Oryctolagus cuniculus ACADS Acyl-CoA dehydrogenase short chain

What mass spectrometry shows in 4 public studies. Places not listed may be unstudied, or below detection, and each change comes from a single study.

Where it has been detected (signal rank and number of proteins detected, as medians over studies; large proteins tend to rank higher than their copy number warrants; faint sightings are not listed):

liver (Oryctolagus cuniculus with Rabbit haemorrhagic disease virus): rank 89 of 1200 (1 study)
heart left ventricle: rank 220 of 4300 (1 study)
liver: rank 260 of 800 (3 studies, 55 to 280)